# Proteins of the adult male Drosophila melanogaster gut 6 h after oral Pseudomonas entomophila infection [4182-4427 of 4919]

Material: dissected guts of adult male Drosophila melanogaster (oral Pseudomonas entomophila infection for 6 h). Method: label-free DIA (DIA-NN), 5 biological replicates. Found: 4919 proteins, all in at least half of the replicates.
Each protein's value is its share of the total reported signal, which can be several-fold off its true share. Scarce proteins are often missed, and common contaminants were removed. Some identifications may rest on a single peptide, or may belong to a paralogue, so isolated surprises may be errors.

rank	gene	accession	name	matched species	abundance (ppm)	found in
4182	Mat89Ba	Q8IH00	Nucleolar protein 6	Drosophila melanogaster	9.9	5/5
4183	Dmel\CG42307	B7Z0C9	GH15104p1	Drosophila melanogaster	9.9	5/5
4184	Mtl	Q7JWS8	AT17867p	Drosophila melanogaster	9.9	5/5
4185	TotC	Q8IN43	Protein Turandot C	Drosophila melanogaster	9.8	3/5
4186	CT12789	Q9VVV1	RE59221p	Drosophila melanogaster	9.8	5/5
4187	Ctr1A	M9NE97	Copper transport protein	Drosophila melanogaster	9.8	5/5
4188	unmet	Q9I7X6	Carnosine N-methyltransferase unmet	Drosophila melanogaster	9.8	5/5
4189	Dmel\CG11825	A0A0B4KEI1	Uncharacterized protein, isoform C	Drosophila melanogaster	9.8	5/5
4190	Dmel\CG1671	Q7JQT9	LD47550p	Drosophila melanogaster	9.8	4/5
4191	62D9.a	Q95R34	GH16463p	Drosophila melanogaster	9.8	5/5
4192	Ccz1	Q9VZL5	Vacuolar fusion protein CCZ1 homolog	Drosophila melanogaster	9.8	5/5
4193	alpha-Man-Ia	P53624	Mannosyl-oligosaccharide alpha-1,2-mannosidase IA	Drosophila melanogaster	9.8	5/5
4194	CG6712	Q9VKB4	Probable ribosome production factor 1	Drosophila melanogaster	9.8	5/5
4195	Atg16	B7Z0R7	Autophagy-related 16, isoform F	Drosophila melanogaster	9.8	5/5
4196	Dmel\CG12213	A8JQY2	Uncharacterized protein, isoform C	Drosophila melanogaster	9.7	5/5
4197	Dlc90F	Q94524	Dynein light chain Tctex-type	Drosophila melanogaster	9.7	5/5
4198	Dmel\CG17930	Q9VEW7	LP08815p	Drosophila melanogaster	9.7	5/5
4199	kdsB	Q1ICZ9	3-deoxy-manno-octulosonate cytidylyltransferase	Pseudomonas entomophila	9.7	5/5
4200	eIF4G2	Q9VCH1	Eukaryotic translation initiation factor 4G2, isoform A	Drosophila melanogaster	9.7	5/5
4201	nwk	X2JAU8	Protein nervous wreck	Drosophila melanogaster	9.7	4/5
4202	Sdc	P49415	Syndecan	Drosophila melanogaster	9.7	4/5
4203	E(bx)	Q9W0T1	Nucleosome-remodeling factor subunit NURF301	Drosophila melanogaster	9.7	5/5
4204	Dmel\CG15279	Q9VJR4	Transporter	Drosophila melanogaster	9.6	5/5
4205	Taf12	P49905	Transcription initiation factor TFIID subunit 12	Drosophila melanogaster	9.6	5/5
4206	Dmel\CG17996	Q9VJJ1	COX assembly mitochondrial protein	Drosophila melanogaster	9.6	4/5
4207	Mad1	Q7KND8	FI09619p	Drosophila melanogaster	9.6	5/5
4208	wat	Q8MS59	Fatty acyl-CoA reductase wat	Drosophila melanogaster	9.6	3/5
4209	Obp51a	Q7KE33	Odorant binding protein c	Drosophila melanogaster	9.6	5/5
4210	Dmel\CG3071	Q9W4Z9	U3 small nucleolar RNA-associated protein 15 homolog	Drosophila melanogaster	9.6	5/5
4211	Rcd-1	Q7JVP2	CCR4-NOT transcription complex subunit 9	Drosophila melanogaster	9.5	5/5
4212	Dmel\CG12499	Q9VD07	Nucleolar pre-ribosomal-associated protein 1	Drosophila melanogaster	9.5	5/5
4213	Thg	Q9V3N8	Probable tRNA(His) guanylyltransferase	Drosophila melanogaster	9.5	5/5
4214	PSEEN4821	Q1I4F9	UPF0250 protein PSEEN4821	Pseudomonas entomophila	9.5	3/5
4215	janA	P20348	Sex-regulated protein janus-A	Drosophila melanogaster	9.5	3/5
4216	Pih1D1	Q9VK58	PIH1 domain containing 1, isoform D	Drosophila melanogaster	9.5	5/5
4217	Noc2	Q9VIF0	Nucleolar complex protein 2	Drosophila melanogaster	9.5	5/5
4218	Ufd4	Q9VL06	E3 ubiquitin-protein ligase Ufd4	Drosophila melanogaster	9.5	5/5
4219	CG4364	Q9VL96	Pescadillo homolog	Drosophila melanogaster	9.5	5/5
4220	Dmel\CG4957	Q9VL11	Transcriptional regulatory protein	Drosophila melanogaster	9.5	5/5
4221	fat-spondin	Q7KN04	Spondin-1	Drosophila melanogaster	9.5	4/5
4222	PhLP3	Q9VGV8	Phosducin-like protein 3	Drosophila melanogaster	9.5	5/5
4223	Dmel\CG5276	Q9VGN8	CG5276 protein	Drosophila melanogaster	9.5	5/5
4224	Sirt2	Q9I7I7	NAD-dependent protein deacetylase Sirt2	Drosophila melanogaster	9.4	5/5
4225	mat	Q9W0L3	Uncharacterized protein	Drosophila melanogaster	9.4	4/5
4226	CT34848	Q9VZI4	Uncharacterized protein, isoform A	Drosophila melanogaster	9.4	4/5
4227	PTPMT1	Q86BN8	Phosphatidylglycerophosphatase and protein-tyrosine phosphatase 1	Drosophila melanogaster	9.4	5/5
4228	Dlg5	Q9VKG8	Discs large 5, isoform A	Drosophila melanogaster	9.4	5/5
4229	Dmel\CG10139	Q7K5M2	GH05836p	Drosophila melanogaster	9.4	5/5
4230	Art3	Q9VFB3	Arginine methyltransferase 3, isoform A	Drosophila melanogaster	9.4	5/5
4231	Ku80	Q9I7M8	ATP-dependent DNA helicase II subunit 2	Drosophila melanogaster	9.4	3/5
4232	lectin-46Ca	A1Z7Z6	Lectin-46Ca	Drosophila melanogaster	9.3	4/5
4233	Dmel\CG1575	Q9W3K4	LD45266p	Drosophila melanogaster	9.3	5/5
4234	foxo	Q95V55	Forkhead box protein O	Drosophila melanogaster	9.3	4/5
4235	infA	Q1IBD7	Translation initiation factor IF-1	Pseudomonas entomophila	9.3	5/5
4236	Nmda1	Q7JRM9	GH11283p	Drosophila melanogaster	9.3	5/5
4237	Dmel\CG7518	Q9VG05	Uncharacterized protein, isoform H	Drosophila melanogaster	9.3	5/5
4238	Dmel\CG3040	Q9W3T9	GM01152p	Drosophila melanogaster	9.3	5/5
4239	Dmel\CG4041	Q9W4F8	LD42868p	Drosophila melanogaster	9.3	5/5
4240	bol	Q24207	Protein boule	Drosophila melanogaster	9.3	3/5
4241	gpsA	Q1I7N0	Glycerol-3-phosphate dehydrogenase [NAD(P)+]	Pseudomonas entomophila	9.3	3/5
4242	Dmel\CG7275	Q9VUN7	DDB1- and CUL4-associated factor 13	Drosophila melanogaster	9.3	5/5
4243	Dmel\CG32483	Q8IRI8	Retinoid-inducible serine carboxypeptidase	Drosophila melanogaster	9.3	5/5
4244	Odj	Q9VEF0	LD33778p	Drosophila melanogaster	9.3	5/5
4245	CG8810	A1Z933	GEO02273p1	Drosophila melanogaster	9.2	3/5
4246	Cyp6a22	Q9V769	Cytochrome P450 6a22	Drosophila melanogaster	9.2	5/5
4247	CG8654-RA	Q7K3M6	GH28654p	Drosophila melanogaster	9.2	5/5
4248	hutI	Q1I3R1	Imidazolonepropionase	Pseudomonas entomophila	9.2	4/5
4249	Bulli	Q9VRX1	Regulator of MON1-CCZ1 complex	Drosophila melanogaster	9.2	5/5
4250	Csk	Q8INJ8	Tyrosine-protein kinase	Drosophila melanogaster	9.2	5/5
4251	Dmel\CG14572	Q9VNY6	RE29678p	Drosophila melanogaster	9.2	5/5
4252	Dmel\CG7675	Q9VE80	Uncharacterized protein, isoform B	Drosophila melanogaster	9.1	4/5
4253	thoc6	Q9VTV1	THO complex subunit 6	Drosophila melanogaster	9.1	5/5
4254	Dmel\CG15908	Q4QPU3	Synaptic plasticity regulator PANTS	Drosophila melanogaster	9.1	5/5
4255	Smu1	Q9VE18	WD40 repeat-containing protein SMU1	Drosophila melanogaster	9.1	5/5
4256	Dmel\CG4338	Q9VFA0	18S rRNA aminocarboxypropyltransferase	Drosophila melanogaster	9.1	4/5
4257	BG:DS00941.15	Q9V3H6	Uncharacterized protein	Drosophila melanogaster	9.1	5/5
4258	alpha-Est9	Q9VIB1	Carboxylic ester hydrolase	Drosophila melanogaster	9.1	5/5
4259	mt:ND4	P18931	NADH-ubiquinone oxidoreductase chain 4	Drosophila melanogaster	9.1	5/5
4260	rho-7	A1Z8R8	Presenilins-associated rhomboid-like protein, mitochondrial	Drosophila melanogaster	9.1	5/5
4261	Slc25A46a	Q9VXK8	GH15472p	Drosophila melanogaster	9.1	5/5
4262	Rab3GAP1	Q9VQ26	Rab3 GTPase-activating protein catalytic subunit	Drosophila melanogaster	9.1	5/5
4263	dock	Q8IPW2	SH2/SH3 adapter protein dreadlocks	Drosophila melanogaster	9.1	5/5
4264	Mcm2	P49735	DNA replication licensing factor Mcm2	Drosophila melanogaster	9	4/5
4265	Vps36	Q9VU87	Vacuolar protein-sorting-associated protein 36	Drosophila melanogaster	9	5/5
4266	Sap130	Q8IQI0	Sin3A-associated protein 130, isoform C	Drosophila melanogaster	9	5/5
4267	Dmel\CG12301	Q9VUR2	LD31322p	Drosophila melanogaster	9	4/5
4268	Dmel\CG9300	Q9VW10	Nucleolar protein 11	Drosophila melanogaster	9	5/5
4269	ACXD	Q9W038	Adenylate cyclase	Drosophila melanogaster	9	5/5
4270	Dmel\CG14645	Q9VN06	TA01180p	Drosophila melanogaster	9	5/5
4271	Dpit47	A1Z6M6	DNA polymerase interacting tetratricopeptide repeat-containing, protein of 47 kDa	Drosophila melanogaster	9	5/5
4272	Dmel\CG10343	Q9VJ60	GM16226p	Drosophila melanogaster	9	5/5
4273	RIC-3	Q9W2N4	RIC3 acetylcholine receptor chaperone, isoform C	Drosophila melanogaster	9	4/5
4274	mino	Q9Y137	BcDNA.GH07066	Drosophila melanogaster	8.9	5/5
4275	CG13372	Q9I7Z8	LD21943p	Drosophila melanogaster	8.9	4/5
4276	ProRS-m	Q9VZY9	Proline--tRNA ligase	Drosophila melanogaster	8.9	5/5
4277	Dmel\CG2124	Q9W2T3	CG2124	Drosophila melanogaster	8.9	5/5
4278	Dmel\CG4563	Q9W171	RE01528p	Drosophila melanogaster	8.9	3/5
4279	Wdr62	M9PB01	WD repeat domain 62, isoform G	Drosophila melanogaster	8.9	4/5
4280	Dmel\CG8379	Q7KSU3	LD33793p	Drosophila melanogaster	8.9	5/5
4281	CG17486	Q5LJP9	Asparagine synthetase domain-containing protein CG17486	Drosophila melanogaster	8.9	5/5
4282	Tsp42Ei	Q7JZW3	Tetraspanin	Drosophila melanogaster	8.9	4/5
4283	metro	A1Z8G0	Menage a trois, isoform A	Drosophila melanogaster	8.8	5/5
4284	IM33	Q9VQT8	Immune induced molecule 33, isoform A	Drosophila melanogaster	8.8	5/5
4285	ksh	Q9VWH8	Protein kish	Drosophila melanogaster	8.8	5/5
4286	Khk	Q9VW84	RE49431p	Drosophila melanogaster	8.8	5/5
4287	ClC-c	Q9VUY1	Chloride channel protein	Drosophila melanogaster	8.8	5/5
4288	Cyp4g15	Q9VYY4	Cytochrome P450 4g15	Drosophila melanogaster	8.8	5/5
4289	Dmel\CG17327	Q9VG06	Aminoacyl-tRNA hydrolase	Drosophila melanogaster	8.8	5/5
4290	spoon	Q7KVW1	RE73736p	Drosophila melanogaster	8.8	5/5
4291	Dmel\CG16721	Q9W461	LD23868p	Drosophila melanogaster	8.8	5/5
4292	Dmel\CG14480	Q7JWU9	AT07420p	Drosophila melanogaster	8.8	5/5
4293	pcm	E1JJR3	5'-3' exoribonuclease 1	Drosophila melanogaster	8.8	5/5
4294	Mob3	Q9VL13	MOB kinase activator-like 3	Drosophila melanogaster	8.8	5/5
4295	xit	Q9W3V8	Probable dolichyl pyrophosphate Glc1Man9GlcNAc2 alpha-1,3-glucosyltransferase	Drosophila melanogaster	8.7	5/5
4296	CG33090	Q7KT91	Non-lysosomal glucosylceramidase	Drosophila melanogaster	8.7	5/5
4297	peb	Q9W4J1	Pebbled, isoform A	Drosophila melanogaster	8.7	5/5
4298	anon-WO0140519.33	B7Z0M7	Uncharacterized protein, isoform E	Drosophila melanogaster	8.7	3/5
4299	spas	Q8I0P1	Spastin	Drosophila melanogaster	8.7	5/5
4300	hemF	Q1I2G6	Oxygen-dependent coproporphyrinogen-III oxidase	Pseudomonas entomophila	8.7	4/5
4301	eap	Q8SXB3	L-aminoadipate-semialdehyde dehydrogenase-phosphopantetheinyl transferase	Drosophila melanogaster	8.7	5/5
4302	Argk2	Q9VST4	Arginine kinase	Drosophila melanogaster	8.7	5/5
4303	CG3527	Q9W4J5	Ribosomal RNA small subunit methyltransferase NEP1	Drosophila melanogaster	8.6	5/5
4304	Dmel\CG5886	Q9VBL3	GH01188p	Drosophila melanogaster	8.6	5/5
4305	Rexo5	Q9VRX7	LD29573p	Drosophila melanogaster	8.6	5/5
4306	lolal	Q7KRI2	Longitudinals lacking protein-like	Drosophila melanogaster	8.6	5/5
4307	wkd	Q9VGL8	TBC1 domain family member whacked	Drosophila melanogaster	8.6	4/5
4308	jp	Q7JV09	GH28348p	Drosophila melanogaster	8.6	5/5
4309	ca	Q9VAG5	Claret, isoform A	Drosophila melanogaster	8.6	5/5
4310	Tomosyn	Q9VYK6	Tomosyn, isoform C	Drosophila melanogaster	8.6	5/5
4311	nuoH	Q1I7Z4	NADH-quinone oxidoreductase subunit H	Pseudomonas entomophila	8.6	5/5
4312	Nrx-1	A0A0B4KGL0	Neurexin 1, isoform F	Drosophila melanogaster	8.6	4/5
4313	Sph35	Q9VL01	Phenoloxidase-activating factor 2	Drosophila melanogaster	8.5	4/5
4314	Mur18B	Q9VWK3	GH13361p	Drosophila melanogaster	8.5	5/5
4315	Dmel\CG4611	Q9VRJ7	RE45108p	Drosophila melanogaster	8.5	5/5
4316	Dmel\CG6839	Q9VVU9	DNA/RNA non-specific endonuclease domain-containing protein	Drosophila melanogaster	8.5	5/5
4317	Mocs3	Q9VLJ8	Adenylyltransferase and sulfurtransferase MOCS3	Drosophila melanogaster	8.4	5/5
4318	Datp	Q4V6M1	Bis(5'-nucleosyl)-tetraphosphatase [asymmetrical]	Drosophila melanogaster	8.4	5/5
4319	Snr1	Q24090	GH08712p	Drosophila melanogaster	8.4	5/5
4320	Jarid2	Q9VT00	Jumonji, AT rich interactive domain protein 2	Drosophila melanogaster	8.4	5/5
4321	MED17	Q9VEC1	Mediator of RNA polymerase II transcription subunit 17	Drosophila melanogaster	8.4	5/5
4322	tacc	A0A0B4JD97	Transforming acidic coiled-coil protein, isoform K	Drosophila melanogaster	8.4	5/5
4323	Targ1	Q8IPU1	ADP-ribose glycohydrolase OARD1	Drosophila melanogaster	8.3	4/5
4324	CDC40	Q9VD52	Pre-mRNA-processing factor 17	Drosophila melanogaster	8.3	5/5
4325	Dmel\CG9018	Q9W039	Uncharacterized protein, isoform A	Drosophila melanogaster	8.3	5/5
4326	EMC5	Q9VJ25	Membrane magnesium transporter	Drosophila melanogaster	8.3	5/5
4327	Dmel\CG3356	Q9W196	HECT-type E3 ubiquitin transferase	Drosophila melanogaster	8.3	5/5
4328	CG32750	P83548	Vanin-like protein 3	Drosophila melanogaster	8.3	5/5
4329	Ptp69D	P16620	Tyrosine-protein phosphatase 69D	Drosophila melanogaster	8.3	5/5
4330	gNacalpha	Q9VPV7	GH09281p	Drosophila melanogaster	8.3	3/5
4331	Nubp1	Q9VJI9	Cytosolic Fe-S cluster assembly factor Nubp1 homolog	Drosophila melanogaster	8.3	5/5
4332	idc	Q9VDQ3	Identity crisis	Drosophila melanogaster	8.3	5/5
4333	Dmel\CG12929	A1Z7W3	GEO10290p1	Drosophila melanogaster	8.3	4/5
4334	GatB	Q9VCD0	Glutamyl-tRNA(Gln) amidotransferase subunit B, mitochondrial	Drosophila melanogaster	8.3	5/5
4335	Mfap1	Q9W062	Microfibrillar-associated protein 1	Drosophila melanogaster	8.3	5/5
4336	Doa	P49762	Serine/threonine-protein kinase Doa	Drosophila melanogaster	8.2	5/5
4337	Nle	Q9VPR4	Protein Notchless	Drosophila melanogaster	8.2	5/5
4338	BcDNA:RE40923	Q8I0T1	RE40923p	Drosophila melanogaster	8.2	5/5
4339	rswl	Q7JUX9	Mitochondrial ribonuclease P protein 1 homolog	Drosophila melanogaster	8.2	5/5
4340	CG6550	Q7K4W1	Threonylcarbamoyladenosine tRNA methylthiotransferase	Drosophila melanogaster	8.2	5/5
4341	GNBP3	Q9NHA8	Gram-negative bacteria-binding protein 3	Drosophila melanogaster	8.2	4/5
4342	Bre1	Q9VRP9	E3 ubiquitin-protein ligase Bre1	Drosophila melanogaster	8.2	5/5
4343	Dmel\CG10984	Q8IQI3	Uncharacterized protein, isoform B	Drosophila melanogaster	8.2	4/5
4344	PRAS40	Q7JXA2	LOBE	Drosophila melanogaster	8.1	5/5
4345	Dmel\CG13014	Q9VXF0	RE09848p	Drosophila melanogaster	8.1	5/5
4346	Dmel\CG12134	Q7JZ37	WD repeat-containing protein 89	Drosophila melanogaster	8.1	3/5
4347	zf30C	Q9VL91	LD23102p	Drosophila melanogaster	8.1	5/5
4348	CtsK2	A1ZAU4	RH39096p	Drosophila melanogaster	8.1	5/5
4349	chico	Q9XTN2	Insulin receptor substrate 1	Drosophila melanogaster	8.1	5/5
4350	Dmel\CG1172	Q9VNB2	RE42193p	Drosophila melanogaster	8.1	5/5
4351	era	Q1I5V9	GTPase Era	Pseudomonas entomophila	8	3/5
4352	Snx27	Q9W486	LD13361p	Drosophila melanogaster	8	4/5
4353	thoc7	Q8IRJ8	THO complex protein 7	Drosophila melanogaster	8	5/5
4354	Dmel\CG4610	Q9W245	Protein MTO1 homolog, mitochondrial	Drosophila melanogaster	8	5/5
4355	tn	B7YZK8	Thin, isoform C	Drosophila melanogaster	8	5/5
4356	Taf5	P49846	Transcription initiation factor TFIID subunit 5	Drosophila melanogaster	8	5/5
4357	Sph242	Q95RS6	Phenoloxidase-activating factor 2	Drosophila melanogaster	8	5/5
4358	Dmel\CG2924	Q29R09	LD28546p	Drosophila melanogaster	8	5/5
4359	24639695	Q9W4J7	Uncharacterized protein	Drosophila melanogaster	8	5/5
4360	Wdr37	Q9VE73	WD repeat-containing protein 37	Drosophila melanogaster	7.9	5/5
4361	Usp32	M9PD06	Ubiquitin carboxyl-terminal hydrolase 32	Drosophila melanogaster	7.9	5/5
4362	Rint1	Q9VS46	RINT1-like protein	Drosophila melanogaster	7.9	5/5
4363	Aasdh	Q9VLL0	Beta-alanine-activating enzyme	Drosophila melanogaster	7.9	5/5
4364	d3635	Q8IP91	2',5'-phosphodiesterase 12	Drosophila melanogaster	7.9	5/5
4365	rpmE	Q1IGB6	Large ribosomal subunit protein bL31	Pseudomonas entomophila	7.9	5/5
4366	Dmel\CG9896	Q9W1W4	RE45066p	Drosophila melanogaster	7.9	5/5
4367	Ttd14	Q7K556	TRPL translocation defect protein 14	Drosophila melanogaster	7.8	5/5
4368	Dmel\CG15706	Q8MRB2	RE36877p	Drosophila melanogaster	7.8	3/5
4369	f-cup	A0A0B4KG03	Flyers-cup, isoform F	Drosophila melanogaster	7.8	5/5
4370	Dmel\CG10098	Q9VI64	LD30995p	Drosophila melanogaster	7.8	5/5
4371	yellow-c	Q9VJQ3	Protein yellow	Drosophila melanogaster	7.8	3/5
4372	Usp20-33	Q7JW61	Ubiquitin carboxyl-terminal hydrolase	Drosophila melanogaster	7.8	5/5
4373	Atg4a	Q9VPW2	Cysteine protease	Drosophila melanogaster	7.8	5/5
4374	Dmel\CG31689	M9PBX3	Uncharacterized protein, isoform H	Drosophila melanogaster	7.8	5/5
4375	lpxD	Q1I636	UDP-3-O-acylglucosamine N-acyltransferase	Pseudomonas entomophila	7.8	5/5
4376	nahoda	Q9W1X5	GH04942p	Drosophila melanogaster	7.8	4/5
4377	Dmel\CG9497	Q9VMF1	Uncharacterized protein, isoform A	Drosophila melanogaster	7.8	5/5
4378	Dmel\CG10376	Q9VJ61	SD03870p	Drosophila melanogaster	7.7	4/5
4379	Dmel\CG11964	Q9VHJ7	LD41978p	Drosophila melanogaster	7.7	5/5
4380	Idua	Q9VKJ8	Alpha-L-iduronidase	Drosophila melanogaster	7.7	4/5
4381	Dmel\CG14434	X2JAQ5	Uncharacterized protein, isoform C	Drosophila melanogaster	7.7	4/5
4382	ais	Q9VVK8	Probable ATP-dependent RNA helicase DDX52	Drosophila melanogaster	7.7	3/5
4383	ste14	Q9VU37	Protein-S-isoprenylcysteine O-methyltransferase	Drosophila melanogaster	7.7	4/5
4384	Vps51	Q8MSY4	Vacuolar protein sorting-associated protein 51 homolog	Drosophila melanogaster	7.7	5/5
4385	Dmel\CG12024	Q8SZU6	GH08896p	Drosophila melanogaster	7.7	5/5
4386	ihfB	Q1ID97	Integration host factor subunit beta	Pseudomonas entomophila	7.7	4/5
4387	CG30049-PA	A1Z8X5	Peptidase_M28 domain-containing protein	Drosophila melanogaster	7.6	5/5
4388	Dmel\CG14135	M9PF64	Uncharacterized protein, isoform C	Drosophila melanogaster	7.6	4/5
4389	Dmel\CG10195	Q9VIV9	RE56218p	Drosophila melanogaster	7.6	5/5
4390	CG8475	Q9VLS1	Probable phosphorylase b kinase regulatory subunit beta	Drosophila melanogaster	7.6	5/5
4391	snu	Q9VAU1	Snustorr, isoform A	Drosophila melanogaster	7.6	4/5
4392	Dredd	Q8IRY7	Caspase-8	Drosophila melanogaster	7.6	5/5
4393	grau	Q9U405	Transcription factor grauzone	Drosophila melanogaster	7.6	4/5
4394	TfIIEbeta	O96881	Transcription initiation factor IIE subunit beta	Drosophila melanogaster	7.6	5/5
4395	Dbp21E2	Q9VPT3	DEAD box protein 21E2	Drosophila melanogaster	7.5	5/5
4396	nsl1	E2QD16	Non-specific lethal 1, isoform M	Drosophila melanogaster	7.5	5/5
4397	Dmel\CG7992	Q9VWJ8	LP07257p	Drosophila melanogaster	7.5	5/5
4398	Dmel\CG4884	Q9VAX9	MIP05919p	Drosophila melanogaster	7.5	5/5
4399	CG7477	Q9VEG8	RE59232p	Drosophila melanogaster	7.5	4/5
4400	anon-EST:Posey66	Q9VY24	Uncharacterized protein, isoform B	Drosophila melanogaster	7.5	3/5
4401	Dmel\CG11110	Q4QQ12	Mitochondrial inner membrane protease subunit 2	Drosophila melanogaster	7.5	4/5
4402	CG14308	Q9VE69	Uncharacterized protein, isoform D	Drosophila melanogaster	7.5	3/5
4403	ine	Q9VR07	Sodium- and chloride-dependent GABA transporter ine	Drosophila melanogaster	7.5	5/5
4404	Cypl	Q9W0Q2	Peptidyl-prolyl cis-trans isomerase	Drosophila melanogaster	7.5	5/5
4405	TfIIB	P29052	Transcription initiation factor IIB	Drosophila melanogaster	7.4	5/5
4406	hslO	Q1IGK2	33 kDa chaperonin	Pseudomonas entomophila	7.4	3/5
4407	Ptx1	O18400	Pituitary homeobox homolog Ptx1	Drosophila melanogaster	7.4	5/5
4408	rdgB	P43125	Protein retinal degeneration B	Drosophila melanogaster	7.4	5/5
4409	scny	Q9VRP5	Ubiquitin carboxyl-terminal hydrolase 36	Drosophila melanogaster	7.4	3/5
4410	Zip102B	Q9V4C6	Zinc/iron regulated transporter-related protein 102B, isoform E	Drosophila melanogaster	7.4	5/5
4411	PI31	Q9V637	Proteasome inhibitor PI31 subunit	Drosophila melanogaster	7.4	3/5
4412	slmb	A0A0B4KHK1	Supernumerary limbs, isoform B	Drosophila melanogaster	7.4	5/5
4413	Jabba	B7YZK5	Jabba, isoform C	Drosophila melanogaster	7.4	3/5
4414	htt	Q9V3N4	Huntingtin, isoform A	Drosophila melanogaster	7.4	5/5
4415	Acp53C14b	Q6GUR9	ACP53C14B	Drosophila melanogaster	7.3	3/5
4416	GXIVsPLA2	Q9VUV6	GXIVsPLA2, isoform A	Drosophila melanogaster	7.3	3/5
4417	pdxH	Q1IDT9	Pyridoxine/pyridoxamine 5'-phosphate oxidase	Pseudomonas entomophila	7.3	5/5
4418	CG32486	Q9VZV5	Zinc finger TRAF-type-containing protein 1 homolog	Drosophila melanogaster	7.3	5/5
4419	baz	Q0KHR3	Bazooka, isoform B	Drosophila melanogaster	7.3	5/5
4420	Rcd5	Q9VZJ3	GH01794p	Drosophila melanogaster	7.3	3/5
4421	dxs	Q1IFL1	1-deoxy-D-xylulose-5-phosphate synthase	Pseudomonas entomophila	7.3	3/5
4422	Dmel\CG2701	O76912	EG:95B7.9 protein	Drosophila melanogaster	7.3	5/5
4423	Dmel\CG15210	Q9VZ67	Uncharacterized protein	Drosophila melanogaster	7.3	4/5
4424	pyrB	Q1I3U2	Aspartate carbamoyltransferase catalytic subunit	Pseudomonas entomophila	7.2	5/5
4425	aroB	Q1IGA7	3-dehydroquinate synthase	Pseudomonas entomophila	7.2	4/5
4426	CYC4	Q7K231	RING-type E3 ubiquitin transferase	Drosophila melanogaster	7.2	5/5
4427	Shrm	A1Z9P3	Protein Shroom	Drosophila melanogaster	7.2	5/5